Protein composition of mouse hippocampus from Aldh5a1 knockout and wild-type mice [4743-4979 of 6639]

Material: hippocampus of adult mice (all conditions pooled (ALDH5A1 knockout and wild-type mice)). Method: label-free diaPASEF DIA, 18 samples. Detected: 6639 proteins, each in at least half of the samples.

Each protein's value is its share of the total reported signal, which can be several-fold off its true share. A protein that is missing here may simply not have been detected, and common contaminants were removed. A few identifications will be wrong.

Mast1, Microtubule-associated serine/threonine-protein kinase 1; 22 ppm
Nyap2, Neuronal tyrosine-phosphorylated phosphoinositide-3-kinase adapter 2; 22 ppm
Grip1, Glutamate receptor-interacting protein 1; 22 ppm
Slc25a24, Mitochondrial adenyl nucleotide antiporter SLC25A24; 22 ppm, found in 16 of 18
Arhgef4, Rho guanine nucleotide exchange factor 4; 22 ppm
Kcnj10, ATP-sensitive inward rectifier potassium channel 10; 22 ppm
Cisd2, CDGSH iron-sulfur domain-containing protein 2; 22 ppm
Rbsn, Rabenosyn-5; 22 ppm
Ptprm, Receptor-type tyrosine-protein phosphatase mu; 22 ppm
Acap3, Arf-GAP with coiled-coil, ANK repeat and PH domain-containing protein; 22 ppm
Acvr1b, Activin receptor type-1B; 22 ppm, found in 15 of 18
Gfra2, GDNF family receptor alpha-2; 22 ppm
Uprt, Uracil phosphoribosyltransferase homolog; 22 ppm
Fars2, Phenylalanine--tRNA ligase, mitochondrial; 22 ppm
Upf2, Regulator of nonsense transcripts 2; 22 ppm
Ccdc85a, Coiled-coil domain containing 85A; 22 ppm
Zzef1, Zinc finger, ZZ-type with EF hand domain 1; 22 ppm
Fbxl18, F-box and leucine-rich repeat protein 18; 22 ppm
Nsg2, Neuronal vesicle trafficking-associated protein 2; 22 ppm, found in 17 of 18
Sltm, SAFB-like transcription modulator; 22 ppm
Ankhd1, Ankyrin repeat and KH domain containing 1; 22 ppm
Eogt, EGF domain-specific O-linked N-acetylglucosamine transferase; 22 ppm, found in 14 of 18
Smg7, Nonsense-mediated mRNA decay factor SMG7; 22 ppm, found in 15 of 18
Lmf2, Lipase maturation factor 2; 22 ppm, found in 16 of 18
Daam2, Disheveled-associated activator of morphogenesis 2; 22 ppm
Ces1c, Carboxylesterase 1C; 22 ppm
Hmg20a, High mobility group protein 20A; 22 ppm
Ppp1r13b, Apoptosis-stimulating of p53 protein 1; 22 ppm
Grk6, G protein-coupled receptor kinase 6; 22 ppm
Poldip3, Polymerase delta-interacting protein 3; 22 ppm
Atp8a2, Phospholipid-transporting ATPase IB; 22 ppm
Rnf170, E3 ubiquitin-protein ligase RNF170; 22 ppm
Lrrc20, Leucine-rich repeat-containing protein 20; 22 ppm
Tram1, Translocating chain-associated membrane protein 1; 22 ppm, found in 16 of 18
Prrc2a, Protein PRRC2A; 22 ppm
Prkab1, 5'-AMP-activated protein kinase subunit beta-1; 22 ppm, found in 16 of 18
Mapda, N6-Methyl-AMP deaminase; 22 ppm
Mms19, MMS19 nucleotide excision repair protein homolog; 22 ppm
Ptrhd1, Putative peptidyl-tRNA hydrolase PTRHD1; 22 ppm
Entpd1, Ectonucleoside triphosphate diphosphohydrolase 1; 22 ppm, found in 16 of 18
Kndc1, Kinase non-catalytic C-lobe domain-containing protein 1; 22 ppm
Elp4, Elongator complex protein 4; 22 ppm
Sorbs3, Vinexin; 22 ppm, found in 15 of 18
Igf2r, Cation-independent mannose-6-phosphate receptor; 22 ppm
Trpm3, Transient receptor potential cation channel subfamily M member 3; 22 ppm
Tnfrsf21, Tumor necrosis factor receptor superfamily member 21; 22 ppm
Cpsf1, Cleavage and polyadenylation specificity factor subunit 1; 22 ppm
Arih1, E3 ubiquitin-protein ligase ARIH1; 22 ppm
Pld2, Phospholipase D2; 22 ppm
Borcs6, BLOC-1-related complex subunit 6; 22 ppm, found in 16 of 18
Folh1, Glutamate carboxypeptidase 2; 22 ppm
Fam174a, Membrane protein FAM174A; 22 ppm
Phkg2, Phosphorylase b kinase gamma catalytic chain, liver/testis isoform; 22 ppm, found in 15 of 18
Gdpgp1, GDP-D-glucose phosphorylase 1; 22 ppm
Cdc16, Cell division cycle protein 16 homolog; 22 ppm
Ptpdc1, Protein tyrosine phosphatase domain-containing protein 1; 22 ppm
St6galnac5, Alpha-N-acetylgalactosaminide alpha-2,6-sialyltransferase 5; 22 ppm
Ferry3, FERRY endosomal RAB5 effector complex subunit 3; 22 ppm
Ubr3, E3 ubiquitin-protein ligase UBR3; 22 ppm
Bmerb1, bMERB domain-containing protein 1; 22 ppm, found in 14 of 18
Pla2g6, 85/88 kDa calcium-independent phospholipase A2; 22 ppm, found in 17 of 18
Cda, Cytidine deaminase; 22 ppm, found in 11 of 18
Crhbp, Corticotropin-releasing factor-binding protein; 22 ppm
Mto1, 5-taurinomethyluridine-[tRNA] synthase subunit MTO1, mitochondrial; 22 ppm
Coq4, Ubiquinone biosynthesis protein COQ4 homolog, mitochondrial; 22 ppm, found in 17 of 18
Paxbp1, PAX3- and PAX7-binding protein 1; 22 ppm
Rpa1, Replication protein A 70 kDa DNA-binding subunit; 22 ppm
Nop2, Nucleolar protein 1; 22 ppm, found in 14 of 18
Ppm1g, Protein phosphatase 1G; 22 ppm
Zfand5, AN1-type zinc finger protein 5; 22 ppm
Rps6ka1, Ribosomal protein S6 kinase alpha-1; 22 ppm
Cdh6, Cadherin-6; 22 ppm
Slc25a15, Mitochondrial ornithine transporter 1; 22 ppm, found in 15 of 18
Dpp9, Dipeptidyl peptidase 9; 22 ppm
Ptpn2, Tyrosine-protein phosphatase non-receptor type 2; 22 ppm
Ubash3b, Ubiquitin-associated and SH3 domain-containing protein B; 22 ppm, found in 17 of 18
Dcaf8, DDB1- and CUL4-associated factor 8; 22 ppm
Lrrc73, Leucine-rich repeat-containing protein 73; 22 ppm
Cdc26, Anaphase-promoting complex subunit CDC26; 22 ppm
Pnkp, Bifunctional polynucleotide phosphatase/kinase; 22 ppm, found in 17 of 18
Avl9, Late secretory pathway protein AVL9 homolog; 22 ppm
Mta1, Metastasis-associated protein MTA1; 22 ppm
Scamp2, Secretory carrier-associated membrane protein 2; 21 ppm
Exd2, Exonuclease 3'-5' domain-containing protein 2; 21 ppm, found in 17 of 18
Strada, STE20-related kinase adapter protein alpha; 21 ppm, found in 15 of 18
Ostf1, Osteoclast-stimulating factor 1; 21 ppm, found in 14 of 18
Lrfn2, Leucine-rich repeat and fibronectin type-III domain-containing protein 2; 21 ppm
Syvn1, E3 ubiquitin-protein ligase synoviolin; 21 ppm
Irf2bp1, Interferon regulatory factor 2-binding protein 1; 21 ppm
Plekhb2, Pleckstrin homology domain-containing family B member 2; 21 ppm, found in 15 of 18
Sema4d, Semaphorin-4D; 21 ppm
Thnsl2, Threonine synthase-like 2; 21 ppm, found in 16 of 18
Agtpbp1, Cytosolic carboxypeptidase 1; 21 ppm
Spock2, Testican-2; 21 ppm
Slitrk2, SLIT and NTRK-like protein 2; 21 ppm, found in 15 of 18
Cdk5r2, Cyclin-dependent kinase 5 activator 2; 21 ppm, found in 17 of 18
Rabl2, Rab-like protein 2A; 21 ppm, found in 15 of 18
Smpd4, Sphingomyelin phosphodiesterase 4; 21 ppm
Igsf3, Immunoglobulin superfamily member 3; 21 ppm
Plekha6, Pleckstrin homology domain-containing family A member 6; 21 ppm
Ash2l, Set1/Ash2 histone methyltransferase complex subunit ASH2; 21 ppm, found in 17 of 18
Sstr2, Somatostatin receptor type 2; 21 ppm
Tpk1, Thiamine pyrophosphokinase 1; 21 ppm
Csmd1, CUB and sushi domain-containing protein 1; 21 ppm
Speg, Striated muscle-specific serine/threonine-protein kinase; 21 ppm
Slc12a4, Solute carrier family 12 member 4; 21 ppm
Sugp2, SURP and G-patch domain-containing protein 2; 21 ppm
Rpp30, Ribonuclease P protein subunit p30; 21 ppm, found in 15 of 18
Eml5, Echinoderm microtubule-associated protein-like 5; 21 ppm, found in 17 of 18
Afg1l, AFG1-like ATPase; 21 ppm, found in 16 of 18
Arhgap33, Rho GTPase-activating protein 33; 21 ppm
Dcun1d5, DCN1-like protein 5; 21 ppm, found in 15 of 18
Cav2, Caveolin-2; 21 ppm
Fkbp10, Peptidyl-prolyl cis-trans isomerase FKBP10; 21 ppm
Pnck, Calcium/calmodulin-dependent protein kinase type 1B; 21 ppm
Mtatp6, ATP synthase F(0) complex subunit a; 21 ppm
RO60, RNA-binding protein Ro60; 21 ppm
Wwc2, Protein WWC2; 21 ppm
Bod1, Biorientation of chromosomes in cell division protein 1; 21 ppm
Gbf1, Golgi-specific brefeldin A-resistance guanine nucleotide exchange factor 1; 21 ppm
Chst1, Carbohydrate sulfotransferase 1; 21 ppm
Rps6ka3, Ribosomal protein S6 kinase alpha-3; 21 ppm
Atpaf2, ATP synthase mitochondrial F1 complex assembly factor 2; 21 ppm
Smim12, Small integral membrane protein 12; 21 ppm, found in 17 of 18
Dhx36, ATP-dependent DNA/RNA helicase DHX36; 21 ppm
Tcf25, Ribosome quality control complex subunit TCF25; 21 ppm
Zeb2, Zinc finger E-box-binding homeobox 2; 21 ppm
Arrb2, Beta-arrestin-2; 21 ppm
Ston2, Stonin-2; 21 ppm
Dgat1, Diacylglycerol O-acyltransferase 1; 21 ppm
Zc3h4, Zinc finger CCCH domain-containing protein 4; 21 ppm
Atxn1, Ataxin-1; 21 ppm, found in 17 of 18
Mon1b, Vacuolar fusion protein MON1 homolog B; 21 ppm
Bsdc1, BSD domain-containing protein 1; 21 ppm
Fbxw5, F-box/WD repeat-containing protein 5; 21 ppm
Ppfibp1, Liprin-beta-1; 21 ppm
Tor1aip1, Torsin-1A-interacting protein 1; 21 ppm
Glmn, Glomulin; 21 ppm
Tenm1, Teneurin-1; 21 ppm
Cntn6, Contactin-6; 21 ppm
Slc26a6, Solute carrier family 26 member 6; 21 ppm
Tram1l1, Translocating chain-associated membrane protein 1-like 1; 21 ppm, found in 17 of 18
Pikfyve, 1-phosphatidylinositol 3-phosphate 5-kinase; 21 ppm
Flrt1, Leucine-rich repeat transmembrane protein FLRT1; 21 ppm, found in 15 of 18
Hdac1, Histone deacetylase 1; 21 ppm
Ppp1r3d, Protein phosphatase 1 regulatory subunit; 21 ppm
Tmem186, Transmembrane protein 186; 21 ppm, found in 17 of 18
Fkbp9, Peptidyl-prolyl cis-trans isomerase FKBP9; 21 ppm
Hivep2, Transcription factor HIVEP2; 21 ppm
Rbm27, RNA-binding protein 27; 21 ppm
Galnt2, Polypeptide N-acetylgalactosaminyltransferase 2; 21 ppm
Ctnnbip1, Beta-catenin-interacting protein 1; 21 ppm
Erlin1, Erlin-1; 21 ppm
Ralgps2, Ras-specific guanine nucleotide-releasing factor RalGPS2; 21 ppm, found in 17 of 18
Taf15, TAF15 RNA polymerase II, TATA box binding protein (TBP)-associated factor; 21 ppm
Irs2, Insulin receptor substrate 2; 21 ppm
Nr2c2, Nuclear receptor subfamily 2 group C member 2; 21 ppm, found in 16 of 18
Maea, E3 ubiquitin-protein transferase MAEA; 21 ppm
Ercc2, General transcription and DNA repair factor IIH helicase subunit XPD; 21 ppm, found in 16 of 18
Ubp1, Upstream-binding protein 1; 21 ppm
Pex3, Peroxisomal biogenesis factor 3; 21 ppm, found in 16 of 18
Sf3a3, Splicing factor 3A subunit 3; 21 ppm
Yy1, Transcriptional repressor protein YY1; 21 ppm
Aktip, AKT-interacting protein; 21 ppm, found in 17 of 18
Lrrtm4, Leucine-rich repeat transmembrane neuronal protein 4; 21 ppm
Hgsnat, Heparan-alpha-glucosaminide N-acetyltransferase; 21 ppm, found in 15 of 18
Zc3h15, Zinc finger CCCH domain-containing protein 15; 21 ppm
Prp4k, Serine/threonine-protein kinase PRP4 homolog; 21 ppm, found in 15 of 18
Fam98c, Family with sequence similarity 98, member C; 21 ppm
Stat5a, Signal transducer and activator of transcription 5A; 21 ppm, found in 14 of 18
Dgke, Diacylglycerol kinase epsilon; 21 ppm
Fam163b, Protein FAM163B; 21 ppm, found in 16 of 18
Ncor2, Nuclear receptor corepressor 2; 21 ppm
Maged1, Melanoma-associated antigen D1; 21 ppm
Syf2, Pre-mRNA-splicing factor SYF2; 21 ppm, found in 14 of 18
Parvb, Beta-parvin; 21 ppm
Ube3c, Ubiquitin-protein ligase E3C; 21 ppm
Slc6a15, Sodium-dependent neutral amino acid transporter B(0)AT2; 21 ppm, found in 16 of 18
Sptlc1, Serine palmitoyltransferase 1; 21 ppm
Plppr5, Phospholipid phosphatase-related protein type 5; 21 ppm, found in 12 of 18
Gapvd1, GTPase-activating protein and VPS9 domain-containing protein 1; 21 ppm
Agt, Angiotensinogen; 21 ppm
Grik3, Glutamate receptor ionotropic, kainate 3; 21 ppm
Bloc1s2, Biogenesis of lysosome-related organelles complex 1 subunit 2; 21 ppm
Pcdhgc3, Protocadherin gamma-C3; 21 ppm
Tbc1d9, TBC1 domain family member 9; 21 ppm, found in 16 of 18
Tbc1d4, TBC1 domain family member 4; 21 ppm
Fam118a, Protein FAM118A; 21 ppm, found in 17 of 18
Lrrtm2, Leucine-rich repeat transmembrane neuronal protein 2; 21 ppm
Plpp1, Phospholipid phosphatase 1; 21 ppm
Commd9, COMM domain-containing protein 9; 21 ppm
Dpy19l1, Protein C-mannosyl-transferase DPY19L1; 21 ppm, found in 15 of 18
Pbxip1, Pre-B-cell leukemia transcription factor-interacting protein 1; 21 ppm, found in 17 of 18
Tmem214, Transmembrane protein 214; 21 ppm
Ahctf1, Protein ELYS; 20 ppm
Kctd21, BTB/POZ domain-containing protein KCTD21; 20 ppm
Cog2, Conserved oligomeric Golgi complex subunit 2; 20 ppm
Tm9sf1, Transmembrane 9 superfamily member 1; 20 ppm
Ero1a, ERO1-like protein alpha; 20 ppm
Mtrex, Exosome RNA helicase MTR4; 20 ppm
Hypk, Huntingtin-interacting protein K; 20 ppm
Surf1, Surfeit locus protein 1; 20 ppm
Kctd3, BTB/POZ domain-containing protein KCTD3; 20 ppm
Rps6kc1, Ribosomal protein S6 kinase delta-1; 20 ppm
Cert1, Ceramide transfer protein; 20 ppm, found in 17 of 18
Kcmf1, E3 ubiquitin-protein ligase KCMF1; 20 ppm
Cbfb, Core-binding factor subunit beta; 20 ppm, found in 17 of 18
Cep41, Centrosomal protein of 41 kDa; 20 ppm, found in 15 of 18
Il1rapl1, Interleukin-1 receptor accessory protein-like 1; 20 ppm, found in 16 of 18
Q9CWU4, UPF0690 protein C1orf52 homolog; 20 ppm, found in 17 of 18
Cpsf7, Cleavage and polyadenylation specificity factor subunit 7; 20 ppm
Rock1, Rho-associated protein kinase 1; 20 ppm
Klc4, Kinesin light chain 4; 20 ppm
As3mt, Arsenite methyltransferase; 20 ppm, found in 17 of 18
Plpp6, Polyisoprenoid diphosphate/phosphate phosphohydrolase PLPP6; 20 ppm
Fetub, Fetuin-B; 20 ppm, found in 15 of 18
Ankrd28, Serine/threonine-protein phosphatase 6 regulatory ankyrin repeat subunit A; 20 ppm
Coq7, NADPH-dependent 3-demethoxyubiquinone 3-hydroxylase, mitochondrial; 20 ppm
Myh14, Myosin-14; 20 ppm
Cog1, Conserved oligomeric Golgi complex subunit 1; 20 ppm
Mib2, E3 ubiquitin-protein ligase MIB2; 20 ppm
Tle1, Transducin-like enhancer protein 1; 20 ppm
Nup50, Nuclear pore complex protein Nup50; 20 ppm
Ccdc28b, Coiled-coil domain-containing protein 28B; 20 ppm, found in 16 of 18
Rbm42, RNA-binding protein 42; 20 ppm
Sephs2, Selenide, water dikinase 2; 20 ppm, found in 15 of 18
Foxj3, Forkhead box protein J3; 20 ppm
Azi2, 5-azacytidine-induced protein 2; 20 ppm
Srpra, Signal recognition particle receptor subunit alpha; 20 ppm
Snx9, Sorting nexin-9; 20 ppm
Tspyl4, Testis-specific Y-encoded-like protein 4; 20 ppm
Cnot10, CCR4-NOT transcription complex subunit 10; 20 ppm
Pip5k1a, Phosphatidylinositol 4-phosphate 5-kinase type-1 alpha; 20 ppm
Ppp1r14b, Protein phosphatase 1 regulatory subunit 14B; 20 ppm
Nqo1, NAD(P)H dehydrogenase [quinone] 1; 20 ppm, found in 17 of 18
Nab2, NGFI-A-binding protein 2; 20 ppm, found in 13 of 18
Ppp1r37, Protein phosphatase 1 regulatory subunit 37; 20 ppm